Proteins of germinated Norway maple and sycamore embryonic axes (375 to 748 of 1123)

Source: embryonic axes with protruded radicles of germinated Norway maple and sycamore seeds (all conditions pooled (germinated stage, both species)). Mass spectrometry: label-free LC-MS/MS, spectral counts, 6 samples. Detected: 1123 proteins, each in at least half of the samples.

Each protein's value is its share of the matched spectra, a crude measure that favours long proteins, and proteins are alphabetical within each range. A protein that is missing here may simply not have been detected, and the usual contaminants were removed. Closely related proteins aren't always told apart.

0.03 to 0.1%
- EZV62_001498 DUF1264 domain-containing protein [A0A5C7IV03]
- EZV62_002134 CN hydrolase domain-containing protein [A0A5C7IWG3]
- EZV62_002145 Nicalin [A0A5C7IYN4]
- EZV62_003060 Cytochrome P450 [A0A5C7IZ24]
- EZV62_006294 glyceraldehyde-3-phosphate dehydrogenase (phosphorylating) [A0A5C7IQM8]
- EZV62_009102 RRM domain-containing protein [A0A5C7IEQ8]
- EZV62_010748 glutathione-disulfide reductase [A0A5C7I3U3]
- EZV62_011855 PCI domain-containing protein [A0A5C7I6F9]
- EZV62_012685 WD_REPEATS_REGION domain-containing protein [A0A5C7HYT2]
- EZV62_014912 SGNH hydrolase-type esterase domain-containing protein [A0A5C7HUB9]
- EZV62_016256 ANK_REP_REGION domain-containing protein [A0A5C7HMY5]
- EZV62_017680 Uncharacterized protein [A0A5C7HHB5]
- EZV62_019257 Glutathione transferase [A0A5C7HAP2]
- EZV62_019303 dynamin GTPase [A0A5C7HAZ0]
- EZV62_019871 WD_REPEATS_REGION domain-containing protein [A0A5C7HDD3]
- EZV62_020362 Single-stranded DNA binding protein Ssb-like OB fold domain-containing protein [A0A5C7HFY5]
- EZV62_020449 Major facilitator superfamily (MFS) profile domain-containing protein [A0A5C7HDG7]
- EZV62_020678 Coatomer subunit epsilon [A0A5C7HGE1]
- EZV62_021172 Alba domain-containing protein [A0A5C7H4Q4]
- EZV62_023115 AAA domain-containing protein [A0A5C7H181]
- EZV62_023331 Large ribosomal subunit protein uL6 alpha-beta domain-containing protein [A0A5C7H1T5]
- EZV62_023372 Thaumatin-like protein [A0A5C7H1J7]
- EZV62_024125 RRM domain-containing protein [A0A5C7H3V3]
- EZV62_024191 Clp R domain-containing protein [A0A5C7H415]
- EZV62_024464 Importin N-terminal domain-containing protein [A0A5C7GVP6]
- EZV62_025786 MPN domain-containing protein [A0A5C7GZ86]
- EZV62_025934 Multiple inositol polyphosphate phosphatase 1 [A0A5C7GZU2]

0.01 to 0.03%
- EZV62_000018 Stress-response A/B barrel domain-containing protein [A0A5C7IQU6]
- EZV62_000157 UBC core domain-containing protein [A0A5C7IR54]
- EZV62_000366 RING-type domain-containing protein [A0A5C7IQV4]
- EZV62_000483 RRM domain-containing protein [A0A5C7ISU3]
- EZV62_000506 DLH domain-containing protein [A0A5C7IRA6]
- EZV62_000533 Peptidase A1 domain-containing protein [A0A5C7ISY8]
- EZV62_000536 Peptidase A1 domain-containing protein [A0A5C7IRD6]
- EZV62_000537 Peptidase A1 domain-containing protein [A0A5C7IS56]
- EZV62_000541 DUF3700 domain-containing protein [A0A5C7IU37]
- EZV62_000549 ATP-dependent (S)-NAD(P)H-hydrate dehydratase [A0A5C7IRM2]
- EZV62_000573 Ribosomal protein S9 [A0A5C7IT40]
- EZV62_000639 Cysteine synthase [A0A5C7IRV7]
- EZV62_000644 VOC domain-containing protein [A0A5C7IS86]
- EZV62_000791 Ureidoglycolate hydrolase [A0A5C7IUK9]
- EZV62_000867 Electron transfer flavoprotein subunit beta [A0A5C7IT37]
- EZV62_000985 mRNA cap-binding protein [A0A5C7IV70]
- EZV62_001024 AWPM-19-like family protein [A0A5C7ITB5]
- EZV62_001199 Sucrose-phosphate synthase [A0A5C7ITE5]
- EZV62_001311 Signal recognition particle 14 kDa protein [A0A5C7IW38]
- EZV62_001574 Acetohydroxy-acid synthase small subunit [A0A5C7IUY0]
- EZV62_001598 Glucosidase 2 subunit beta [A0A5C7IV98]
- EZV62_001911 Molybdopterin molybdenumtransferase [A0A5C7IXL4]
- EZV62_001970 Protein groES [A0A5C7IVR3]
- EZV62_002035 Amidohydro-rel domain-containing protein [A0A5C7IYC8]
- EZV62_002082 Str_synth domain-containing protein [A0A5C7IWA4]
- EZV62_002089 J domain-containing protein [A0A5C7IW33]
- EZV62_002176 CN hydrolase domain-containing protein [A0A5C7IWA1]
- EZV62_002235 Aldo_ket_red domain-containing protein [A0A5C7IYX8]
- EZV62_002241 Peptidylprolyl isomerase [A0A5C7IYH3]
- EZV62_002302 Piwi domain-containing protein [A0A5C7IWX0]
- EZV62_002424 Uncharacterized protein [A0A5C7IX85]
- EZV62_002460 Isovaleryl-CoA dehydrogenase, mitochondrial [A0A5C7IX90]
- EZV62_002588 Histone H2A [A0A5C7IY26]
- EZV62_002648 Uncharacterized protein [A0A5C7IY77]
- EZV62_002731 SHSP domain-containing protein [A0A5C7IZY7]
- EZV62_002823 Phosphopyruvate hydratase [A0A5C7IZB4]
- EZV62_003011 Saposin A-type domain-containing protein [A0A5C7J0Z2]
- EZV62_003083 Aminotran_1_2 domain-containing protein [A0A5C7IGG4]
- EZV62_003390 Aminopeptidase [A0A5C7IHC0]
- EZV62_003466 Protein ROOT HAIR DEFECTIVE 3 homolog [A0A5C7IHA3]
- EZV62_003667 Complex III subunit II [A0A5C7IJA2]
- EZV62_003726 GDSL esterase/lipase APG [A0A5C7II35]
- EZV62_003893 4-coumarate--CoA ligase [A0A5C7IIJ8]
- EZV62_003955 Uncharacterized protein [A0A5C7IIB8]
- EZV62_003982 Thioredoxin domain-containing protein [A0A5C7II87]
- EZV62_004098 Aminotransferase class I/classII large domain-containing protein [A0A5C7IIS8]
- EZV62_004150 DUF642 domain-containing protein [A0A5C7IJD4]
- EZV62_004153 Cytochrome c oxidase subunit 5b [A0A5C7IJ89]
- EZV62_004328 SRP54 domain-containing protein [A0A5C7IJE0]
- EZV62_004528 Thaumatin-like protein [A0A5C7IJY5]
- EZV62_004966 AAI domain-containing protein [A0A5C7IMI3]
- EZV62_005058 Histone-lysine N-methyltransferase [A0A5C7ILF4]
- EZV62_005141 Tubulin beta chain [A0A5C7IP03]
- EZV62_005363 Peptidase M16 N-terminal domain-containing protein [A0A5C7IMV1]
- EZV62_005663 PMEI domain-containing protein [A0A5C7INN5]
- EZV62_005704 Clp R domain-containing protein [A0A5C7INX1]
- EZV62_005753 Phosphoglucomutase (alpha-D-glucose-1,6-bisphosphate-dependent) [A0A5C7INX2]
- EZV62_005948 HATPase_c domain-containing protein [A0A5C7INT6]
- EZV62_005974 Reticulon-like protein [A0A5C7IPQ6]
- EZV62_006626 Pentacotripeptide-repeat region of PRORP domain-containing protein [A0A5C7I856]
- EZV62_006790 Lysosomal beta A mannosidase [A0A5C7I8J4]
- EZV62_006800 Mitochondrial Rho GTPase [A0A5C7I8K1]
- EZV62_006816 Uncharacterized GPI-anchored protein At5g19230-like domain-containing protein [A0A5C7I8T1]
- EZV62_007073 eIF-2B GDP-GTP exchange factor subunit epsilon [A0A5C7I9J4]
- EZV62_007249 Serine/threonine-protein kinase BSK1-like TPR repeats domain-containing protein [A0A5C7I9W2]
- EZV62_007270 AIR carboxylase [A0A5C7I9V1]
- EZV62_007561 Glucan endo-1,3-beta-D-glucosidase [A0A5C7ICW6]
- EZV62_007593 H/ACA ribonucleoprotein complex subunit [A0A5C7IB01]
- EZV62_007715 Uncharacterized protein [A0A5C7IAS2]
- EZV62_007739 UDP-glycosyltransferases domain-containing protein [A0A5C7IBE6]
- EZV62_007760 SWIB domain-containing protein [A0A5C7IB73]
- EZV62_007815 RRM domain-containing protein [A0A5C7IB25]
- EZV62_007835 Ribokinase [A0A5C7IB44]
- EZV62_007907 Lactamase_B domain-containing protein [A0A5C7ICR8]
- EZV62_007917 SOUL heme-binding protein [A0A5C7ICS7]
- EZV62_008016 Bulb-type lectin domain-containing protein [A0A5C7IC65]
- EZV62_008274 3-deoxy-manno-octulosonate cytidylyltransferase [A0A5C7IDL8]
- EZV62_008324 Brix domain-containing protein [A0A5C7IDQ2]
- EZV62_008722 Glycerophosphodiester phosphodiesterase [A0A5C7IDR5]
- EZV62_008851 RRM domain-containing protein [A0A5C7IGJ7]
- EZV62_008901 60S ribosomal protein L13 [A0A5C7IGP6]
- EZV62_009064 Uncharacterized protein [A0A5C7IFL1]
- EZV62_009286 RRM domain-containing protein [A0A5C7IFW4]
- EZV62_009449 Dynamin-type G domain-containing protein [A0A5C7I036]
- EZV62_009463 MI domain-containing protein [A0A5C7I0D8]
- EZV62_009495 Mago nashi protein [A0A5C7HZE5]
- EZV62_009499 HABP4_PAI-RBP1 domain-containing protein [A0A5C7I0A6]
- EZV62_009676 3-phosphoshikimate 1-carboxyvinyltransferase [A0A5C7I2M9]
- EZV62_009678 Ribosomal_S10 domain-containing protein [A0A5C7I0V2]
- EZV62_009689 WD_REPEATS_REGION domain-containing protein [A0A5C7I0V4]
- EZV62_009921 Retroviral polymerase SH3-like domain-containing protein [A0A5C7I0Y2]
- EZV62_009925 CAAX prenyl protease [A0A5C7I0T9]
- EZV62_009936 Exocyst complex component Sec10 [A0A5C7I3C5]
- EZV62_009991 FAD_binding_3 domain-containing protein [A0A5C7I164]
- EZV62_010070 Cytochrome b5 heme-binding domain-containing protein [A0A5C7I3B0]
- EZV62_010087 RRM domain-containing protein [A0A5C7I0N0]
- EZV62_010400 DUF538 domain-containing protein [A0A5C7I4B1]
- EZV62_010437 ABC-type xenobiotic transporter [A0A5C7I1T3]
- EZV62_010541 MPN domain-containing protein [A0A5C7I2I3]
- EZV62_010610 Peptidase A1 domain-containing protein [A0A5C7I4X0]
- EZV62_010650 Ribosome-recycling factor, chloroplastic [A0A5C7I4Z9]
- EZV62_010668 SMP domain-containing protein [A0A5C7I3L0]
- EZV62_010738 Tryptophan synthase [A0A5C7I3T2]
- EZV62_010774 Myb_DNA-bind_3 domain-containing protein [A0A5C7I3I3]
- EZV62_010847 Large ribosomal subunit protein eL14 domain-containing protein [A0A5C7I2V4]
- EZV62_010869 RRM domain-containing protein [A0A5C7I432]
- EZV62_010889 TPR_REGION domain-containing protein [A0A5C7I452]
- EZV62_010891 RRM domain-containing protein [A0A5C7I3P3]
- EZV62_010935 Uncharacterized protein [A0A5C7I3X3]
- EZV62_011133 WD_REPEATS_REGION domain-containing protein [A0A5C7I5L9]
- EZV62_011163 SWIB domain-containing protein [A0A5C7I5P5]
- EZV62_011196 S-methyl-5-thioribose kinase [A0A5C7I6L5]
- EZV62_011275 caffeoyl-CoA O-methyltransferase [A0A5C7I4T6]
- EZV62_011492 Dolichyl-diphosphooligosaccharide--protein glycosyltransferase 48 kDa subunit [A0A5C7I669]
- EZV62_011537 MI domain-containing protein [A0A5C7I4U1]
- EZV62_011574 Glucose-1-phosphate adenylyltransferase [A0A5C7I5H9]
- EZV62_011581 Uncharacterized protein [A0A5C7I5R0]
- EZV62_011668 Aldo_ket_red domain-containing protein [A0A5C7I6C0]
- EZV62_011737 Triosephosphate isomerase [A0A5C7I5E1]
- EZV62_011866 RRM domain-containing protein [A0A5C7I8F3]
- EZV62_011950 Protein kinase domain-containing protein [A0A5C7I9B1]
- EZV62_011979 Chitin-binding type-1 domain-containing protein [A0A5C7I757]
- EZV62_011993 Protein DETOXIFICATION [A0A5C7I8B4]
- EZV62_012191 Tryptophanyl-tRNA synthetase [A0A5C7HVK9]
- EZV62_012273 RNA helicase [A0A5C7HVE8]
- EZV62_012604 MBD domain-containing protein [A0A5C7HVU2]
- EZV62_012795 Lactoylglutathione lyase [A0A5C7HZ42]
- EZV62_012838 Phosphotransferase [A0A5C7HXD2]
- EZV62_012855 Complex III subunit II [A0A5C7HZD8]
- EZV62_012878 Histone acetyltransferase [A0A5C7HXG9]
- EZV62_012909 Fe2OG dioxygenase domain-containing protein [A0A5C7HYV7]
- EZV62_012941 Hydrolase_4 domain-containing protein [A0A5C7HXL5]
- EZV62_012996 Stress-response A/B barrel domain-containing protein [A0A5C7HWX8]
- EZV62_013033 Subtilisin-like protease fibronectin type-III domain-containing protein [A0A5C7HXN1]
- EZV62_013046 Ubiquinone biosynthesis protein [A0A5C7HX23]
- EZV62_013109 Pectinesterase [A0A5C7HZD5]
- EZV62_013188 SHSP domain-containing protein [A0A5C7HY98]
- EZV62_013211 SHSP domain-containing protein [A0A5C7HYK7]
- EZV62_013298 PITH domain-containing protein [A0A5C7HYJ8]
- EZV62_013307 Uncharacterized protein [A0A5C7HYU6]
- EZV62_013582 Transmembrane protein [A0A5C7HZV9]
- EZV62_013615 MIR domain-containing protein [A0A5C7I1F5]
- EZV62_013616 Tudor domain-containing protein [A0A5C7HYL0]
- EZV62_013632 Glutathione peroxidase [A0A5C7HZY9]
- EZV62_013640 Transmembrane protein [A0A5C7HYX1]
- EZV62_013673 Peptidase A1 domain-containing protein [A0A5C7HZH1]
- EZV62_013779 AA_kinase domain-containing protein [A0A5C7I142]
- EZV62_014062 Misato Segment II tubulin-like domain-containing protein [A0A5C7HRT2]
- EZV62_014084 Reticulon-like protein [A0A5C7HR34]
- EZV62_014116 Tetratricopeptide SHNi-TPR domain-containing protein [A0A5C7HR74]
- EZV62_014193 RRM domain-containing protein [A0A5C7HRL3]
- EZV62_014293 Dehydrin [A0A5C7HRW5]
- EZV62_014306 CDK5RAP1-like protein [A0A5C7HRQ0]
- EZV62_014380 VWFA domain-containing protein [A0A5C7HRX2]
- EZV62_014395 DHQ_synthase domain-containing protein [A0A5C7HUH3]
- EZV62_014558 Uncharacterized protein [A0A5C7HT64]
- EZV62_014726 Peroxidase [A0A5C7HSS2]
- EZV62_014860 Uncharacterized protein [A0A5C7HT62]
- EZV62_015126 BolA-like protein [A0A5C7HTW3]
- EZV62_015346 Uncharacterized protein [A0A5C7HKG3]
- EZV62_015349 Elongation factor P [A0A5C7HKG7]
- EZV62_015577 WIT1/2 N-terminal helical bundle domain-containing protein [A0A5C7HLJ8]
- EZV62_015581 Uncharacterized protein [A0A5C7HN13]
- EZV62_015618 HIT domain-containing protein [A0A5C7HLX6]
- EZV62_015691 Endo-1,3(4)-beta-glucanase [A0A5C7HNM9]
- EZV62_015729 DSBA-like thioredoxin domain-containing protein [A0A5C7HLK6]
- EZV62_015786 Uncharacterized protein [A0A5C7HLQ9]
- EZV62_015790 PAP_fibrillin domain-containing protein [A0A5C7HLT7]
- EZV62_015879 Sucrose-phosphatase [A0A5C7HM04]
- EZV62_015942 ML domain-containing protein [A0A5C7HMA8]
- EZV62_015987 Peptidase A1 domain-containing protein [A0A5C7HN18]
- EZV62_016061 Ribosomal protein S11 [A0A5C7HPV8]
- EZV62_016068 Small nuclear ribonucleoprotein G [A0A5C7HN44]
- EZV62_016070 Leucyl-tRNA synthetase [A0A5C7HMJ2]
- EZV62_016109 AB hydrolase-1 domain-containing protein [A0A5C7HML7]
- EZV62_016414 RRM domain-containing protein [A0A5C7HP98]
- EZV62_016448 Expansin [A0A5C7HP63]
- EZV62_016506 Mitochondrial glycoprotein [A0A5C7HNL7]
- EZV62_016539 glutathione transferase [A0A5C7HNQ9]
- EZV62_016565 Tubulin beta chain [A0A5C7HR14]
- EZV62_016622 HMG box domain-containing protein [A0A5C7HNZ9]
- EZV62_016660 Uncharacterized protein [A0A5C7HP99]
- EZV62_016728 Uncharacterized protein [A0A5C7HPZ1]
- EZV62_016757 alanine--glyoxylate transaminase [A0A5C7HQ89]
- EZV62_016810 CREG-like beta-barrel domain-containing protein [A0A5C7HPQ0]
- EZV62_016883 Plasma membrane ATPase [A0A5C7HQC7]
- EZV62_016884 Thioredoxin domain-containing protein [A0A5C7HQK7]
- EZV62_016885 TPR_REGION domain-containing protein [A0A5C7HRX8]
- EZV62_016920 Tho1_MOS11_C domain-containing protein [A0A5C7HPZ6]
- EZV62_016965 Tr-type G domain-containing protein [A0A5C7HS98]
- EZV62_017084 DUF953 domain-containing protein [A0A5C7HFP3]
- EZV62_017403 ATP:AMP phosphotransferase [A0A5C7HG93]
- EZV62_017534 Aminotran_1_2 domain-containing protein [A0A5C7HGV6]
- EZV62_017570 ATP citrate synthase [A0A5C7HGX0]
- EZV62_017720 CBS domain-containing protein [A0A5C7HHF6]
- EZV62_017796 Ran guanine nucleotide release factor [A0A5C7HHE0]
- EZV62_017806 Methyltransferase [A0A5C7HHF1]
- EZV62_017930 Pentacotripeptide-repeat region of PRORP domain-containing protein [A0A5C7HHZ2]
- EZV62_018003 Translin-associated protein X [A0A5C7HI22]
- EZV62_018408 THO complex subunit 2 [A0A5C7HJX9]
- EZV62_018464 Bet_v_1 domain-containing protein [A0A5C7HJG2]
- EZV62_018510 Uncharacterized protein [A0A5C7HJL3]
- EZV62_018731 Prolyl endopeptidase [A0A5C7HKP6]
- EZV62_018848 RRM domain-containing protein [A0A5C7HAL2]
- EZV62_019192 (3R)-hydroxymyristoyl-[acyl-carrier-protein] dehydratase [A0A5C7HCM6]
- EZV62_019289 CN hydrolase domain-containing protein [A0A5C7H9Z7]
- EZV62_019347 PB1 domain-containing protein [A0A5C7HAY9]
- EZV62_019375 Aldo_ket_red domain-containing protein [A0A5C7HBA9]
- EZV62_019447 ATP-dependent Clp protease proteolytic subunit [A0A5C7HBC3]
- EZV62_019471 RNA helicase [A0A5C7HCD6]
- EZV62_019517 PAP_fibrillin domain-containing protein [A0A5C7HBI8]
- EZV62_019593 non-specific serine/threonine protein kinase [A0A5C7HBN8]
- EZV62_019705 Signal recognition particle subunit SRP68 [A0A5C7HC47]
- EZV62_019756 TBCC domain-containing protein 1 [A0A5C7HBR0]
- EZV62_019832 ACB domain-containing protein [A0A5C7HEE8]
- EZV62_019939 RNA helicase [A0A5C7HC36]
- EZV62_019970 Ribosomal_L18e/L15P domain-containing protein [A0A5C7HCL0]
- EZV62_019977 Uncharacterized protein [A0A5C7HCQ0]
- EZV62_019993 GHMP_kinases_N domain-containing protein [A0A5C7HCU7]
- EZV62_020003 Pentacotripeptide-repeat region of PRORP domain-containing protein [A0A5C7HCV8]
- EZV62_020066 Cytochrome c domain-containing protein [A0A5C7HCP2]
- EZV62_020124 Sulfite oxidase [A0A5C7HDM1]
- EZV62_020364 Aminotran_1_2 domain-containing protein [A0A5C7HEA8]
- EZV62_020378 ADP/ATP translocase [A0A5C7HF87]
- EZV62_020560 Ribosomal_L2_C domain-containing protein [A0A5C7HE70]
- EZV62_020869 6-phosphogluconate dehydrogenase NADP-binding domain-containing protein [A0A5C7HEP0]
- EZV62_020956 EF-hand domain-containing protein [A0A5C7HF90]
- EZV62_021032 Epimerase domain-containing protein [A0A5C7H4C8]
- EZV62_021080 HMG box domain-containing protein [A0A5C7H4N4]
- EZV62_021427 PCI domain-containing protein [A0A5C7H5E8]
- EZV62_021612 Uncharacterized protein [A0A5C7H5S2]
- EZV62_021635 Uncharacterized protein [A0A5C7H8I5]
- EZV62_021765 Tubulin alpha chain [A0A5C7H8Z0]
- EZV62_021809 Uncharacterized protein [A0A5C7H6N7]
- EZV62_021926 Phospho-2-dehydro-3-deoxyheptonate aldolase [A0A5C7H742]
- EZV62_021928 Serine/threonine-protein phosphatase 2A activator [A0A5C7H7N9]
- EZV62_022344 WD_REPEATS_REGION domain-containing protein [A0A5C7H9N7]
- EZV62_022358 Uncharacterized protein [A0A5C7H8W5]
- EZV62_022429 Peroxidase [A0A5C7H8D0]
- EZV62_022444 RRM domain-containing protein [A0A5C7H9W6]
- EZV62_022481 Deubiquitinating enzyme MINDY-3 [A0A5C7H9P8]
- EZV62_022520 Uncharacterized protein [A0A5C7H8T4]
- EZV62_022564 DNA repair RAD52-like protein 1, mitochondrial [A0A5C7HA76]
- EZV62_022777 Glutaredoxin domain-containing protein [A0A5C7H008]
- EZV62_022853 Uncharacterized protein [A0A5C7H0J1]
- EZV62_023017 4-coumarate--CoA ligase [A0A5C7H0N1]
- EZV62_023034 Glutamate--cysteine ligase [A0A5C7H0E5]
- EZV62_023036 Tubulin beta chain [A0A5C7H1Y6]
- EZV62_023142 Anamorsin homolog [A0A5C7H0Q0]
- EZV62_023182 AMP-binding domain-containing protein [A0A5C7H0U6]
- EZV62_023322 Mitochondrial import inner membrane translocase subunit [A0A5C7H198]
- EZV62_023336 Actin [A0A5C7H2X1]
- EZV62_023359 WD_REPEATS_REGION domain-containing protein [A0A5C7H224]
- EZV62_023367 H15 domain-containing protein [A0A5C7H1K9]
- EZV62_023492 Uncharacterized protein [A0A5C7H1W1]
- EZV62_023507 UBX domain-containing protein [A0A5C7H1Y5]
- EZV62_023629 beta-ketoacyl-[acyl-carrier-protein] synthase III [A0A5C7H2Y5]
- EZV62_023732 GTP-binding protein [A0A5C7H2N7]
- EZV62_024047 Single-stranded DNA-binding protein [A0A5C7H3E7]
- EZV62_024082 Ribonucloprotein [A0A5C7H3L6]
- EZV62_024131 GST N-terminal domain-containing protein [A0A5C7H3W8]
- EZV62_024138 Uncharacterized protein [A0A5C7H3P4]
- EZV62_024196 40S ribosomal protein S19 [A0A5C7H5F6]
- EZV62_024332 Dolichyl-diphosphooligosaccharide--protein glycotransferase [A0A5C7H490]
- EZV62_024588 Enoyl reductase (ER) domain-containing protein [A0A5C7GVI3]
- EZV62_024693 Thioredoxin domain-containing protein [A0A5C7GVS0]
- EZV62_024721 Ketoreductase domain-containing protein [A0A5C7GXQ0]
- EZV62_024770 GDSL esterase/lipase At1g09390-like [A0A5C7GWN1]
- EZV62_024842 BED-type domain-containing protein [A0A5C7GWU6]
- EZV62_024979 sterol 14alpha-demethylase [A0A5C7GWC3]
- EZV62_025019 60S acidic ribosomal protein P3 [A0A5C7GWM0]
- EZV62_025037 Eukaryotic translation initiation factor 5B [A0A5C7GXX8]
- EZV62_025172 40S ribosomal protein S17 [A0A5C7GXS3]
- EZV62_025212 Nfu_N domain-containing protein [A0A5C7GXW3]
- EZV62_025221 HMA domain-containing protein [A0A5C7GZ95]
- EZV62_025285 K Homology domain-containing protein [A0A5C7GXG2]
- EZV62_025326 Carboxypeptidase [A0A5C7GXZ8]
- EZV62_025353 Small nuclear ribonucleoprotein E [A0A5C7GXL1]
- EZV62_025406 Dolichyl-diphosphooligosaccharide--protein glycosyltransferase subunit 1 [A0A5C7GY79]
- EZV62_025414 Peptidase_M28 domain-containing protein [A0A5C7GYD7]
- EZV62_025416 Aquaporin [A0A5C7GY88]
- EZV62_025426 Chorismate synthase [A0A5C7GY98]
- EZV62_025511 glutathione transferase [A0A5C7H037]
- EZV62_025599 ADF-H domain-containing protein [A0A5C7GYA0]
- EZV62_025684 Peptidylprolyl isomerase [A0A5C7GZ49]
- EZV62_025700 (21S)-21-acetoxyl-apo-melianone synthase SDR [A0A5C7GZ98]
- EZV62_025868 Alpha-galactosidase [A0A5C7GZD4]
- EZV62_026076 WD_REPEATS_REGION domain-containing protein [A0A5C7GR35]
- EZV62_026138 AB hydrolase-1 domain-containing protein [A0A5C7GPX0]
- EZV62_026195 Cytochrome P450 [A0A5C7GQ15]
- EZV62_026602 PKS_ER domain-containing protein [A0A5C7GRH6]
- EZV62_026654 U2 snRNP auxiliary factor large subunit [A0A5C7GS36]
- EZV62_026706 Uncharacterized protein [A0A5C7GSW0]
- EZV62_026721 Uncharacterized protein [A0A5C7GSH9]
- EZV62_026766 GB1/RHD3-type G domain-containing protein [A0A5C7GT26]
- EZV62_026955 Plug_translocon domain-containing protein [A0A5C7GSB4]
- EZV62_027100 Phytochrome [A0A5C7GUL9]
- EZV62_027208 DUF538 domain-containing protein [A0A5C7GT09]
- EZV62_027220 Calcyclin-binding protein [A0A5C7GUZ8]
- EZV62_027388 Phenylalanyl-tRNA synthetase beta subunit [A0A5C7GTI8]
- EZV62_027399 Copper ion binding [A0A5C7GU41]
- EZV62_027511 Non-specific lipid-transfer protein [A0A5C7GUU2]
- EZV62_027552 Photosystem I reaction center subunit III [A0A5C7GU82]
- EZV62_027562 Longin domain-containing protein [A0A5C7GU91]
- EZV62_027663 Haloacid dehalogenase-like hydrolase domain-containing protein 3 [A0A5C7GV35]
- EZV62_027747 Beta-hexosaminidase [A0A5C7GUU1]
- EZV62_028254 NADH-quinone oxidoreductase subunit D domain-containing protein [A0A5C7GNT9]
- NBP35 Cytosolic Fe-S cluster assembly factor NBP35 [A0A5C7HEA0]
- P00063 Cytochrome c

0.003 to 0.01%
- EZV62_000072 Valyl-tRNA synthetase [A0A5C7IQ29]
- EZV62_001802 Alpha-L-arabinofuranosidase B arabinose-binding domain-containing protein [A0A5C7IVF9]
- EZV62_003225 Peroxidase [A0A5C7IG44]
- EZV62_003490 TIR domain-containing protein [A0A5C7IHJ5]
- EZV62_004730 Hemerythrin-like domain-containing protein [A0A5C7IKU0]
- EZV62_004880 (+)-neomenthol dehydrogenase [A0A5C7IL80]
- EZV62_005233 EF-hand domain-containing protein [A0A5C7IMI0]
- EZV62_006580 GTP-binding protein SAR1A [A0A5C7I806]
- EZV62_009139 Electron transfer flavoprotein subunit alpha [A0A5C7IFU4]
- EZV62_009219 FCP1 homology domain-containing protein [A0A5C7IG29]
- EZV62_009425 Hydroxyisourate hydrolase [A0A5C7HZ85]
- EZV62_009585 Malate dehydrogenase [A0A5C7HZM6]
- EZV62_010283 ATP-dependent Clp protease proteolytic subunit [A0A5C7I2X6]
- EZV62_010435 Nucleolar protein 16 [A0A5C7I2J3]
- EZV62_011344 Alpha/beta hydrolase fold-3 domain-containing protein [A0A5C7I4Z6]
- EZV62_011361 RRM domain-containing protein [A0A5C7I525]
- EZV62_011380 Peptidylprolyl isomerase [A0A5C7I7C3]
- EZV62_012096 Nucleoid-associated protein [A0A5C7HUG1]
- EZV62_012198 Ribosome biogenesis regulatory protein [A0A5C7HVG4]
- EZV62_012474 LisH domain-containing protein [A0A5C7HVG0]
- EZV62_012894 Saposin B-type domain-containing protein [A0A5C7HWM9]
- EZV62_013690 NAD(P)-bd_dom domain-containing protein [A0A5C7HZ14]
- EZV62_014783 Uncharacterized protein [A0A5C7HTC2]
- EZV62_014795 OTU domain-containing protein [A0A5C7HVK3]
- EZV62_015954 Uncharacterized protein [A0A5C7HN29]
- EZV62_018448 Bet_v_1 domain-containing protein [A0A5C7HK19]
- EZV62_019152 Alba domain-containing protein [A0A5C7HCI9]
- EZV62_019596 Pyruvate kinase [A0A5C7HB99]
- EZV62_021127 Dehydrin [A0A5C7H4M8]
- EZV62_021937 Glycosyltransferase [A0A5C7H6V0]
- EZV62_022682 Coilin [A0A5C7H8R0]
- EZV62_023453 Endoplasmic reticulum transmembrane protein [A0A5C7H2H1]
- EZV62_024840 RNA helicase [A0A5C7GWV9]
- EZV62_026499 Thioredoxin domain-containing protein [A0A5C7GRL5]
- EZV62_027039 Uncharacterized protein [A0A5C7GT35]
- EZV62_027672 MOSC domain-containing protein [A0A5C7GUI1]
- LSM8 U6 snRNA-associated Sm-like protein LSm8 [A0A5C7IYT0]
- PURA Adenylosuccinate synthetase, chloroplastic [A0A5C7IMM7]